Rattus norvegicus Cfap36 (Cilia- and flagella-associated protein 36)

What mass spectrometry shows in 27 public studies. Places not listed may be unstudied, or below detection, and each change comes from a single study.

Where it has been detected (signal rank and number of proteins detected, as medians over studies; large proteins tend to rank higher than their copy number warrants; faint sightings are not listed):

  spermatids — no. 92 of 4200 (1 study)
  spermatocytes — no. 140 of 4300 (1 study)
  testis — no. 300 of 3000 (4 studies, 200 to 360)
  Sertoli cells — no. 400 of 4400 (1 study)
  neurointermediate lobe of pituitary — no. 2400 of 7400 (2 studies, 1700 to 3100)
  PC12 cells — no. 1700 of 2900 (2 studies, 1100 to 2200)
  cerebellar white matter — no. 2200 of 4900 (1 study)
  spinal cord — no. 2300 of 5500 (4 studies, 1800 to 3400)
  lateral septum — no. 2100 of 3800 (1 study)
  cortical neurons — no. 2400 of 4700 (1 study)
  heart primordium — no. 3000 of 7200 (1 study)
  hippocampus — no. 3000 of 6800 (4 studies, 2700 to 4200)
  trigeminal ganglion — no. 2800 of 4800 (1 study)
  medial amygdala — no. 2700 of 4500 (1 study)
  cerebellum molecular layer — no. 2900 of 5100 (1 study)
  primitive heart tube — no. 3500 of 7100 (1 study)
  frontal cortex — no. 3500 of 5800 (2 studies, 3300 to 3800)
  kidney tubules — no. 4100 of 5900 (1 study)
  INS-1E cells — no. 5800 of 10000 (1 study)

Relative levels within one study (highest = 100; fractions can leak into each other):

  testis 100, brain 4, heart 3, lung 3, down to kidney 2
  testis 100, lung 2, kidney 2
  fractions of INS-1E cells: cytoplasm 100, whole 26, nucleus 8, membranes 3

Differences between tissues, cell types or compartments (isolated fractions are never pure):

  Rattus norvegicus INS-1E cells; cytoplasm vs total lysate: 2.9-fold higher (n=3)
  Rattus norvegicus; testis vs kidney: 51-fold higher (n=4)